== Liver metabolites in 24- versus 3-month-old male C57BL/6NCrl mice ==

Livers were taken from male C57BL/6NCrl mice at 24 and 3 months of age, snap-frozen and profiled by targeted LC-MS/MS in negative ion mode. All mice received the same chow. The oldest animals had been housed at the study site for their final six months, whereas the young ones arrived a week before harvest.

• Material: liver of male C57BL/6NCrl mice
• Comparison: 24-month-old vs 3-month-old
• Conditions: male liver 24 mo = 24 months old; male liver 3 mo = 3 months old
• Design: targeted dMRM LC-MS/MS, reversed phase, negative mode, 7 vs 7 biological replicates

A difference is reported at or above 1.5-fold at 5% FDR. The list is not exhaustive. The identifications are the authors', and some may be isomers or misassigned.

Of 121 compounds compared, 15 were higher and 4 lower in “male liver 24 mo” than in “male liver 3 mo”.

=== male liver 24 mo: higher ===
metabolite	fold change
Salicylic acid	4.7×
Salicyluric acid	3.3×
trans-4-Hydroxyproline	3×
4-Guanidinobutanoic acid	2.6×
dTTP	2.3×
Citramalic acid or 2-Hydroxyglutaric acid	2.3×
4-Pyridoxic acid	2.2×
4-Hydroxyglutamic acid	2×
UTP	1.8×
N-Acetylaspartic acid	1.8×
Adipic acid or Methylglutaric acid or 2,2-Dimethylsuccinic acid	1.8×
3-Hydroxyanthranilic acid	1.8×
CDP	1.8×
UDP	1.6×
2-Oxovaleric acid	1.6×

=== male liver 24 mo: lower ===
name	fold change
NADPH	2×
IMP	1.8×
Carnitine	1.8×
Glutathione	1.5×

Salicylic acid and its glycine conjugate salicyluric acid are higher in old liver. These are exogenous compounds, so the difference may reflect intake or clearance rather than intrinsic metabolism. Glutathione, NADPH and carnitine are lower, and trans-4-hydroxyproline is higher in this organ.